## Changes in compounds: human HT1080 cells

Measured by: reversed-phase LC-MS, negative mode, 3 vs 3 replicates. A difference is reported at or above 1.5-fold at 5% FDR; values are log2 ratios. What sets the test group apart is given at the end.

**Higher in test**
- Inosine: +2.6, 3/3 agree
- Uridine: +1.9, 3/3 agree
- Guanosine: +1.5, 3/3 agree
- CMP: +1.3, 3/3 agree
- CDP-ethanolamine: +1.2, 3/3 agree
- CDP: +1.1, 3/3 agree
- AMP: +1.0, 3/3 agree
- Pyruvic acid: +0.7, 3/3 agree

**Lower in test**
- N-Carbamoylaspartic acid: -5.5, 3/3 agree
- FGAR: -3.2, 3/3 agree
- Glycerol 3-phosphate: -2.1, 3/3 agree
- Glucose 1-phosphate: -1.5, 3/3 agree
- Fructose 1,6-bisphosphate: -1.5, 3/3 agree
- Octulose bisphosphate: -1.4, 3/3 agree
- dCTP: -1.3, 3/3 agree
- dATP: -1.3, 3/3 agree
- dTTP: -1.2, 3/3 agree
- Indole-3-carboxylic acid: -1.1, 3/3 agree
- Sedoheptulose bisphosphate: -1.0, 3/3 agree
- 6-Phosphogluconic acid: -1.0, 3/3 agree
- Ribose phosphate: -0.8, 3/3 agree
- 2-Oxoglutaric acid: -0.7, 3/3 agree
- UTP: -0.7, 3/3 agree

What differed: ML162 (10 µM, 2 h) vs DMSO. ML162 is a covalent inhibitor of glutathione peroxidase 4 (GPX4), the enzyme that detoxifies lipid hydroperoxides; inhibiting it leads to ferroptosis. HT1080 fibrosarcoma cells were exposed to 10 µM ML162 or DMSO vehicle for 2 hours. Polar metabolites were then analysed by reversed-phase LC-MS in negative mode.

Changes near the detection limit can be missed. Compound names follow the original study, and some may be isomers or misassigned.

The steepest drops are in N-carbamoylaspartate and FGAR, intermediates of de novo pyrimidine and purine synthesis. At the same time the nucleosides inosine, uridine and guanosine rise. Glycerol 3-phosphate, dNTPs and several glycolytic and pentose phosphate sugar phosphates also fall; ML162 is a reactive chloroacetamide, so some effects could come from targets other than GPX4.